Title: Sus scrofa WFS1 – Wolframin ER transmembrane glycoprotein

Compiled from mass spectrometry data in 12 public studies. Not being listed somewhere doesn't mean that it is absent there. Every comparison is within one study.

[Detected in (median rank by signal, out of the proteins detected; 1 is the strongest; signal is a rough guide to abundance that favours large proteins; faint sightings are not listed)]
- caudate nucleus  no. 540 of 5100 (1 study)
- longissimus dorsi muscle  no. 1100 of 5100 (1 study)
- heart left ventricle  no. 1000 of 3500 (1 study)
- pituitary gland  no. 1600 of 6400 (1 study)
- endometrium  no. 1400 of 5100 (1 study)
- cerebral cortex  no. 1400 of 4600 (1 study)
- anterior pituitary cells  no. 1800 of 6400 (1 study)
- pancreas  no. 2300 of 6500 (2 studies, 1900 to 2600)
- pancreatic ductal organoids  no. 3200 of 8300 (1 study)
- granulosa cells  no. 2000 of 3100 (1 study)
- liver  no. 2800 of 5600 (1 study)
- lung  no. 3200 of 4600 (1 study)

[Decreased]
- 6 months vs 0 months old, large-body Lijiang pigs [longissimus dorsi muscle of large-body Lijiang pigs]: 3.9x (n=3)